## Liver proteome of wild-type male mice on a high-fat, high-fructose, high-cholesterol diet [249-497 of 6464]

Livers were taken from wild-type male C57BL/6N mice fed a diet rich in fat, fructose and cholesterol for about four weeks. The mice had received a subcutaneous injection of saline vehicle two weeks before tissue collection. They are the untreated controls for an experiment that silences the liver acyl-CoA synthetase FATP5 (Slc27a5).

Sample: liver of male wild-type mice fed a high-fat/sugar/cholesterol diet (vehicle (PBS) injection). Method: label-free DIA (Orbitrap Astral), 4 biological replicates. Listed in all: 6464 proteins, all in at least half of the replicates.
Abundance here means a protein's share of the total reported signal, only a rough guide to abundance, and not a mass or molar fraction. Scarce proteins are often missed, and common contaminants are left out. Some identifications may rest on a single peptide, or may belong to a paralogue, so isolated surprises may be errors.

Dhrs4 (Dehydrogenase/reductase SDR family member 4)  0.075%
Hsd17b10 (3-hydroxyacyl-CoA dehydrogenase type-2)  0.075%
Rpl13 (Large ribosomal subunit protein eL13)  0.074%
Chp1 (Calcineurin B homologous protein 1)  0.074%
Rps20 (Small ribosomal subunit protein uS10)  0.074%
Shmt1 (Serine hydroxymethyltransferase, cytosolic)  0.074%
Acadvl (Very long-chain specific acyl-CoA dehydrogenase, mitochondrial)  0.074%
Vcp (Transitional endoplasmic reticulum ATPase)  0.074%
Shmt2 (Serine hydroxymethyltransferase, mitochondrial)  0.074%
Acsf2 (Medium-chain acyl-CoA ligase ACSF2, mitochondrial)  0.073%
Vdac1 (Non-selective voltage-gated ion channel VDAC1)  0.073%
Tmt1b (Thiol S-methyltransferase TMT1B)  0.073%
Qprt (Nicotinate-nucleotide pyrophosphorylase [carboxylating])  0.072%
Pcbp1 (Poly(rC)-binding protein 1)  0.072%
Ak3 (GTP:AMP phosphotransferase AK3, mitochondrial)  0.072%
Pgm1 (Phosphoglucomutase-1)  0.071%
Ank3 (Ankyrin-3)  0.071%
Por (NADPH--cytochrome P450 reductase)  0.071%
Prdx3 (Thioredoxin-dependent peroxide reductase, mitochondrial)  0.071%
Rps18 (Small ribosomal subunit protein uS13)  0.071%
Tkt (Transketolase)  0.071%
Aox3 (Aldehyde oxidase 3)  0.07%
Calm1/Calm2/Calm3 (Calmodulin-1)  0.07%
Cyp2c29 (Cytochrome P450 2C29)  0.07%
Rpl7a (Large ribosomal subunit protein eL8)  0.07%
Rpl23a (Large ribosomal subunit protein uL23)  0.069%
Oat (Ornithine aminotransferase, mitochondrial)  0.068%
Spr (Sepiapterin reductase)  0.068%
Hsd17b13 (17-beta-hydroxysteroid dehydrogenase 13)  0.068%
Aadac (Arylacetamide deacetylase)  0.068%
Psme1 (Proteasome activator complex subunit 1)  0.067%
Pbld1 (Phenazine biosynthesis-like domain-containing protein 1)  0.067%
Glyat (Glycine N-acyltransferase)  0.067%
Pkm (Pyruvate kinase PKM)  0.067%
Atp5mg (ATP synthase F(0) complex subunit g, mitochondrial)  0.067%
Acat3 (Acetyl-Coenzyme A acetyltransferase 3)  0.066%
Selenbp1 (Methanethiol oxidase)  0.066%
Cpt2 (Carnitine O-palmitoyltransferase 2, mitochondrial)  0.066%
Gstt1 (Glutathione S-transferase theta-1)  0.065%
Pgam1 (Phosphoglycerate mutase 1)  0.065%
Phb2 (Prohibitin-2)  0.065%
Cyc1 (Cytochrome c1, heme protein, mitochondrial)  0.065%
Rack1 (Small ribosomal subunit protein RACK1)  0.064%
Sec14l2 (SEC14-like protein 2)  0.064%
Prdx2 (Peroxiredoxin-2)  0.064%
Cbr1 (Carbonyl reductase [NADPH] 1)  0.063%
Tufm (Elongation factor Tu, mitochondrial)  0.063%
Mttp (Microsomal triglyceride transfer protein large subunit)  0.063%
Tpm3 (Tropomyosin alpha-3 chain)  0.063%
Cyp2c54 (Cytochrome P450 2C54)  0.063%
Msra (Mitochondrial peptide methionine sulfoxide reductase)  0.063%
Hgd (Homogentisate 1,2-dioxygenase)  0.063%
Ivd (Isovaleryl-CoA dehydrogenase, mitochondrial)  0.063%
Gatd3 (Glutamine amidotransferase-like class 1 domain-containing protein 3, mitochondrial)  0.062%
Csl (Citrate synthase)  0.062%
Rps3a (Small ribosomal subunit protein eS1)  0.061%
Eftud2 (116 kDa U5 small nuclear ribonucleoprotein component)  0.061%
Rpl23 (Large ribosomal subunit protein uL14)  0.061%
Maob (Amine oxidase [flavin-containing] B)  0.061%
Ephx1 (Epoxide hydrolase 1)  0.061%
Rps2 (Small ribosomal subunit protein uS5)  0.061%
Sds (L-serine dehydratase/L-threonine deaminase)  0.06%
Dld (Dihydrolipoyl dehydrogenase, mitochondrial)  0.06%
Pdia4 (Protein disulfide-isomerase A4)  0.06%
Agxt2 (Alanine--glyoxylate aminotransferase 2, mitochondrial)  0.06%
Hmgcl (Hydroxymethylglutaryl-CoA lyase, mitochondrial)  0.06%
Dst (Dystonin)  0.06%
Agxt (Alanine--glyoxylate aminotransferase)  0.059%
Dlst (Dihydrolipoyllysine-residue succinyltransferase component of 2-oxoglutarate dehydrogenase complex, mitochondrial)  0.059%
Idh2 (Isocitrate dehydrogenase [NADP], mitochondrial)  0.059%
Cox7a2 (Cytochrome c oxidase subunit 7A2, mitochondrial)  0.058%
Hoga1 (4-hydroxy-2-oxoglutarate aldolase, mitochondrial)  0.058%
Cbs (Cystathionine beta-synthase)  0.058%
Cyp2a12 (Cytochrome P450 2A12)  0.058%
Hint2 (Adenosine 5'-monophosphoramidase HINT2)  0.057%
Ugt2b1 (UDP-glucuronosyltransferase)  0.057%
Ctsb (Cathepsin B)  0.057%
Rps9 (Small ribosomal subunit protein uS4)  0.057%
Uqcrb (Cytochrome b-c1 complex subunit 7)  0.057%
Ces2a (Pyrethroid hydrolase Ces2a)  0.057%
Akr7a2 (Aflatoxin B1 aldehyde reductase member 2)  0.057%
Nit2 (Omega-amidase NIT2)  0.057%
Rps5 (Small ribosomal subunit protein uS7)  0.057%
Rps3 (Small ribosomal subunit protein uS3)  0.056%
Dbt (Lipoamide acyltransferase component of branched-chain alpha-keto acid dehydrogenase complex, mitochondrial)  0.056%
Rpl31 (Large ribosomal subunit protein eL31)  0.056%
Pgrmc2 (Membrane-associated progesterone receptor component 2)  0.056%
Rpl27 (Large ribosomal subunit protein eL27)  0.056%
Ech1 (Delta(3,5)-Delta(2,4)-dienoyl-CoA isomerase, mitochondrial)  0.055%
Cltc (Clathrin heavy chain 1)  0.055%
Q91V76 (Ester hydrolase C11orf54 homolog)  0.055%
Ces3b (Carboxylesterase 3B)  0.054%
Sult2a8 (Sulfotransferase 2A8)  0.054%
Mug2 (Murinoglobulin-2)  0.054%
Lamp2 (Lysosome-associated membrane glycoprotein 2)  0.054%
Eef1b (Elongation factor 1-beta)  0.054%
Comt (Catechol O-methyltransferase)  0.053%
Tpm3-rs7 (Tropomyosin 3, related sequence 7)  0.053%
Eef1d (Elongation factor 1-delta)  0.053%
Pcca (Propionyl-CoA carboxylase alpha chain, mitochondrial)  0.053%
Hnrnpk (Heterogeneous nuclear ribonucleoprotein K)  0.052%
Aifm1 (Apoptosis-inducing factor 1, mitochondrial)  0.052%
Pck1 (Phosphoenolpyruvate carboxykinase, cytosolic [GTP])  0.052%
Rpl14 (Large ribosomal subunit protein eL14)  0.052%
Rpn1 (Dolichyl-diphosphooligosaccharide--protein glycosyltransferase subunit 1)  0.052%
Suox (Sulfite oxidase, mitochondrial)  0.052%
Rpl22 (Large ribosomal subunit protein eL22)  0.052%
Snd1 (Staphylococcal nuclease domain-containing protein 1)  0.052%
Acaa1a (3-ketoacyl-CoA thiolase A, peroxisomal)  0.051%
Atox1 (Copper transport protein ATOX1)  0.051%
Cyp2d26 (Cytochrome P450 2D26)  0.051%
Pzp (Pregnancy zone protein)  0.051%
Tuba4a (Tubulin alpha-4A chain)  0.051%
Cyp2f2 (Cytochrome P450 2F2)  0.051%
Dhrs1 (Dehydrogenase/reductase SDR family member 1)  0.05%
Mettl26 (Methyltransferase-like 26)  0.05%
Myl6 (Myosin light polypeptide 6)  0.05%
Atp1a1 (Sodium/potassium-transporting ATPase subunit alpha-1)  0.05%
Rpl27a (Large ribosomal subunit protein uL15)  0.05%
Gpi (Glucose-6-phosphate isomerase)  0.05%
Rps12 (Small ribosomal subunit protein eS12)  0.05%
Blvrb (Flavin reductase (NADPH))  0.05%
Ugdh (UDP-glucose 6-dehydrogenase)  0.05%
Hal (Histidine ammonia-lyase)  0.05%
Pecr (Peroxisomal trans-2-enoyl-CoA reductase)  0.05%
Tgm2 (Protein-glutamine gamma-glutamyltransferase 2)  0.05%
Lcp1 (Plastin-2)  0.049%
Lgals9 (Galectin-9)  0.049%
Psma7 (Proteasome subunit alpha type-7)  0.049%
Hpx (Hemopexin)  0.049%
Sucla2 (Succinate--CoA ligase [ADP-forming] subunit beta, mitochondrial)  0.049%
Ca2 (Carbonic anhydrase 2)  0.049%
Rpl11 (Large ribosomal subunit protein uL5)  0.049%
Rps6 (Small ribosomal subunit protein eS6)  0.049%
Gstk1 (Glutathione S-transferase kappa 1)  0.049%
Psmc4 (26S proteasome regulatory subunit 6B)  0.048%
Rpl4 (Large ribosomal subunit protein uL4)  0.048%
Hsp90aa1 (Heat shock protein HSP 90-alpha)  0.048%
Gsto1 (Glutathione S-transferase omega-1)  0.048%
Galm (Galactose mutarotase)  0.048%
Zzef1 (Zinc finger ZZ-type and EF-hand domain-containing protein 1)  0.048%
Aco1 (Cytoplasmic aconitate hydratase)  0.048%
Rrbp1 (Ribosome-binding protein 1)  0.048%
Rdx (Radixin)  0.047%
Prkcsh (Glucosidase 2 subunit beta)  0.047%
Anxa6 (Annexin A6)  0.047%
Tubb2a (Tubulin beta-2A chain)  0.047%
Cryz (Quinone oxidoreductase)  0.046%
Slc25a20 (Mitochondrial carnitine/acylcarnitine carrier protein)  0.046%
Pabpc1 (Polyadenylate-binding protein 1)  0.046%
Kmo (Kynurenine 3-monooxygenase)  0.046%
Rpl5 (Large ribosomal subunit protein uL18)  0.046%
Psma1 (Proteasome subunit alpha type-1)  0.046%
Ddost (Dolichyl-diphosphooligosaccharide--protein glycosyltransferase 48 kDa subunit)  0.046%
Decr2 (Peroxisomal 2,4-dienoyl-CoA reductase [(3E)-enoyl-CoA-producing])  0.045%
Ptma (Prothymosin alpha)  0.045%
Eef1g (Elongation factor 1-gamma)  0.045%
Slc27a5 (Long-chain fatty acid transport protein 5)  0.045%
Ctsz (Cathepsin Z)  0.045%
Nudt7 (Peroxisomal coenzyme A diphosphatase NUDT7)  0.045%
Rps15a (Small ribosomal subunit protein uS8)  0.045%
Rpl8 (Large ribosomal subunit protein uL2)  0.045%
Lman1 (Protein ERGIC-53)  0.045%
Rps21 (Small ribosomal subunit protein eS21)  0.045%
Actn1 (Alpha-actinin-1)  0.045%
Rps27l (Small ribosomal subunit protein eS27-like)  0.044%
Hmgb1 (High mobility group protein B1)  0.044%
Uqcrq (Cytochrome b-c1 complex subunit 8)  0.044%
Aspdh (Aspartate dehydrogenase domain-containing protein)  0.044%
Pcbp2 (Poly(rC)-binding protein 2)  0.044%
Hnrnpu (Heterogeneous nuclear ribonucleoprotein U)  0.044%
Apoa4 (Apolipoprotein A-IV)  0.044%
Eif4a1 (Eukaryotic initiation factor 4A-I)  0.044%
Rpl17 (Large ribosomal subunit protein uL22)  0.043%
Uqcrh (Cytochrome b-c1 complex subunit 6, mitochondrial)  0.043%
Cyp27a1 (Sterol 26-hydroxylase, mitochondrial)  0.043%
Rps11 (Small ribosomal subunit protein uS17)  0.043%
Sephs2 (Selenide, water dikinase 2)  0.043%
Mup3 (Major urinary protein 3)  0.043%
Vdac2 (Non-selective voltage-gated ion channel VDAC2)  0.043%
Ethe1 (Persulfide dioxygenase ETHE1, mitochondrial)  0.043%
Rps28 (Small ribosomal subunit protein eS28)  0.043%
Lrrc59 (Leucine-rich repeat-containing protein 59)  0.042%
Hdlbp (Vigilin)  0.042%
Rpl10a (Large ribosomal subunit protein uL1)  0.042%
Hacl1 (2-hydroxyacyl-CoA lyase 1)  0.042%
Dpys (Dihydropyrimidinase)  0.042%
Gulo (L-gulonolactone oxidase)  0.041%
Tmsb10 (Thymosin beta-10)  0.041%
Fga (Fibrinogen alpha chain)  0.041%
Eif5a (Eukaryotic translation initiation factor 5A-1)  0.041%
Rpl7 (Large ribosomal subunit protein uL30)  0.041%
Akr1c12 (Aldo-keto reductase a)  0.041%
Hyou1 (Hypoxia up-regulated protein 1)  0.041%
Cisd1 (CDGSH iron-sulfur domain-containing protein 1)  0.041%
Ugt2b36 (UDP-glucuronosyltransferase)  0.041%
Amacr (Alpha-methylacyl-CoA racemase)  0.041%
Ndufs1 (NADH-ubiquinone oxidoreductase 75 kDa subunit, mitochondrial)  0.04%
Myh9 (Myosin-9)  0.04%
Rps23 (Small ribosomal subunit protein uS12)  0.04%
Lactb2 (Endoribonuclease LACTB2)  0.04%
Keg1 (Glycine N-acyltransferase-like protein Keg1)  0.04%
Anp32a (Acidic leucine-rich nuclear phosphoprotein 32 family member A)  0.04%
Nnt (NAD(P) transhydrogenase, mitochondrial)  0.04%
Mtatp8 (ATP synthase F(0) complex subunit 8)  0.04%
Ces2c (Acylcarnitine hydrolase)  0.04%
Rps13 (Small ribosomal subunit protein uS15)  0.04%
Pccb (Propionyl-CoA carboxylase beta chain, mitochondrial)  0.039%
Rpl24 (Large ribosomal subunit protein eL24)  0.039%
Ganab (Neutral alpha-glucosidase AB)  0.039%
Atp5mk (ATP synthase F(0) complex subunit k, mitochondrial)  0.039%
Rpl9 (Large ribosomal subunit protein uL6)  0.039%
Ugt2a3 (UDP-glucuronosyltransferase 2A3)  0.039%
Rnh1 (Ribonuclease inhibitor)  0.039%
Ywhae (14-3-3 protein epsilon)  0.039%
Chdh (Choline dehydrogenase, mitochondrial)  0.038%
Rps16 (Small ribosomal subunit protein uS9)  0.038%
Canx (Calnexin)  0.038%
Aldoa (Fructose-bisphosphate aldolase A)  0.038%
Trap1 (Heat shock protein 75 kDa, mitochondrial)  0.038%
Echdc2 (Enoyl-CoA hydratase domain-containing protein 2, mitochondrial)  0.038%
Mug1 (Murinoglobulin-1)  0.038%
Ldhd (Probable D-lactate dehydrogenase, mitochondrial)  0.038%
Cyp1a2 (Cytochrome P450 1A2)  0.038%
Nherf1 (Na(+)/H(+) exchange regulatory cofactor NHE-RF1)  0.038%
Sfxn1 (Sideroflexin-1)  0.038%
Acox2 (Peroxisomal acyl-coenzyme A oxidase 2)  0.038%
Rps4l (40S ribosomal protein S4)  0.037%
Pgls (6-phosphogluconolactonase)  0.037%
Hsd11b1 (11-beta-hydroxysteroid dehydrogenase 1)  0.037%
Amdhd1 (Probable imidazolonepropionase)  0.037%
Rpl26 (Large ribosomal subunit protein uL24)  0.037%
Atp5f1e (ATP synthase F(1) complex subunit epsilon, mitochondrial)  0.037%
Ran (GTP-binding nuclear protein Ran)  0.037%
Fmo1 (Flavin-containing monooxygenase 1)  0.037%
Hnrnph1 (Heterogeneous nuclear ribonucleoprotein H)  0.037%
Tmt1a (Methyltransferase like 7A1)  0.037%
Taldo1 (Transaldolase)  0.037%
Abcd3 (ATP-binding cassette sub-family D member 3)  0.036%
Rac1 (Ras-related C3 botulinum toxin substrate 1)  0.036%
Dstn (Destrin)  0.036%
Eci2 (Enoyl-CoA delta isomerase 2)  0.036%
Gdi2 (Rab GDP dissociation inhibitor beta)  0.036%
Rpn2 (Dolichyl-diphosphooligosaccharide--protein glycosyltransferase subunit 2)  0.036%
Bckdha (2-oxoisovalerate dehydrogenase subunit alpha, mitochondrial)  0.036%
Agmat (Guanidino acid hydrolase, mitochondrial)  0.036%
Ncl (Nucleolin)  0.036%
Ces1 (Liver carboxylesterase 1)  0.035%
Timm13 (Mitochondrial import inner membrane translocase subunit Tim13)  0.035%